Chorismate synthase (VIT_13s0019g04190) in Vitis vinifera [D7TMA3]

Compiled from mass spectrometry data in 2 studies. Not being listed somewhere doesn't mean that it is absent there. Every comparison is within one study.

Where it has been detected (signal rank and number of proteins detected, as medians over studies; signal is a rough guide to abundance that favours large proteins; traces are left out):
  leaf (Vitis vinifera with Grapevine red blotch virus); rank 660 of 3000 (1 study)
  leaf; rank 680 of 2900 (1 study)
  leaf petiole (Vitis vinifera with Grapevine red blotch virus); rank 940 of 4000 (1 study)
  berry skin (Vitis vinifera with Vitis berlandieri with Vitis riparia); rank 480 of 1000 (1 study)
  berry skin; rank 490 of 1000 (1 study)
  young leaf (Vitis vinifera with Grapevine red blotch virus); rank 920 of 2400 (1 study)
  young leaf; rank 920 of 2400 (1 study)
  leaf petiole; rank 1500 of 3900 (1 study)

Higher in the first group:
  Grapevine red blotch virus infection vs non-infected, in leaf petioles of field-grown Gamay grapevines: 2.3x (n=3)